Chlorocebus sabaeus AKR1B1 (Aldo-keto reductase family 1 member B) [A0A0D9RAH5]

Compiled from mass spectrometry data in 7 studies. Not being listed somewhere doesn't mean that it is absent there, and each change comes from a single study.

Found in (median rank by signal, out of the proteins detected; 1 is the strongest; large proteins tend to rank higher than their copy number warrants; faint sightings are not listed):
- Vero E6 cells (Chlorocebus sabaeus with Severe acute respiratory syndrome coronavirus 2) | #62 of 2900 (6 studies, 36 to 170)
- Vero E6 cells | #100 of 5100 (2 studies, 71 to 140)
- COS-7 cells | #240 of 7900 (1 study)